## Phe-Gly

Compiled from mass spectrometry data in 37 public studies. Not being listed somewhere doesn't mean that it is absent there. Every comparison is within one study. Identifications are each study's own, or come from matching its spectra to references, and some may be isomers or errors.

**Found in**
  blood serum (Homo sapiens)	4 studies
  blood plasma (Homo sapiens)	4 studies
  feces (Homo sapiens)	4 studies
  urine (Homo sapiens)	4 studies
  cecal contents (Mus musculus)	4 studies
  skeletal muscle (Bos taurus)	2 studies
  colon contents (Mus musculus)	2 studies
  right ventricle (Rattus norvegicus)	2 studies
  feces (microbial community with Homo sapiens)	2 studies
  MDCK cells (Canis lupus familiaris)	1 study
  edible part (Capsicum annuum)	1 study
  cultured cells (Eggerthella lenta)	1 study
  cultured cells (Fusobacterium nucleatum)	1 study
  blood serum (Homo sapiens with Plasmodium falciparum)	1 study
  liver (Homo sapiens)	1 study
  jejunum lumen (Homo sapiens)	1 study
  fallopian tube epithelial cells (Homo sapiens)	1 study
  ovarian cancer cells (Homo sapiens)	1 study
  cecal contents (Mus musculus with Clostridioides difficile)	1 study
  lung (Mus musculus)	1 study
  feces (Mus musculus)	1 study
  cecum (Mus musculus with Escherichia coli)	1 study
  cecum (Mus musculus)	1 study
  spleen B cells (Mus musculus)	1 study
  cecal contents (Mus musculus with Eggerthella lenta)	1 study
  large intestine contents (Mus musculus)	1 study
  large intestine contents (Mus musculus with Eggerthella lenta)	1 study
  small intestine contents (Mus musculus)	1 study
  small intestine contents (Mus musculus with Eggerthella lenta)	1 study
  cultured kidney cells (Mus musculus)	1 study
  heart (Mus musculus)	1 study
  colon mucosa (Mus musculus)	1 study
  stomach contents (Mus musculus)	1 study
  proximal small intestine contents (Mus musculus)	1 study
  mid small intestine contents (Mus musculus)	1 study
  distal small intestine contents (Mus musculus)	1 study
  rumen fluid (Ovis aries)	1 study
  edible part (Solanum lycopersicum)	1 study
  cultured cells (Veillonella parvula)	1 study

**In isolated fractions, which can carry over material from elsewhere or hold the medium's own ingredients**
  cultured cells, culture medium (Veillonella parvula)	1 study

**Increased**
  later progression to active TB vs remaining healthy, samples 6 months after exposure, in plasma of HIV-negative adult and adolescent household contacts of tuberculosis patients from African study sites: 2.2x (n=26)
  week 4 vs week 1 after diagnosis, in stool of people with primary Clostridioides difficile infection: 1.9x (n=36)
  Exoc5 knockdown vs control, in canine MDCK kidney cells: 1.6x (n=6)

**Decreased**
  amoxicillin vs vehicle, in luminal contents of the cecum of C57BL/6 mice: 6.7x (n=6)
  lactate plus nitrate vs nitrate alone, in spent culture medium of Veillonella parvula grown anaerobically in SK medium: 1.5x (n=3)
  48 h vs 6 h of growth in BHI-R medium, in anaerobic liquid cultures of Eggerthella lenta (cells and medium): 1.6x (n=3)
  48 h vs 6 h of growth in CHG-R medium, in anaerobic liquid cultures of Eggerthella lenta (cells and medium): 1.9x (n=3)
  48 h vs 6 h of growth in Mega-R medium, in anaerobic liquid cultures of Eggerthella lenta (cells and medium): 1.8x (n=3)
  pasture-finished vs grain-finished, in cooked pectoralis profundus muscle of Black Angus cattle: 1.7x (n=18)
  grass-fed (pasture-finished) vs grain-fed, in longissimus dorsi muscle (ribeye) of Black Angus cattle: 2.9x (n=8)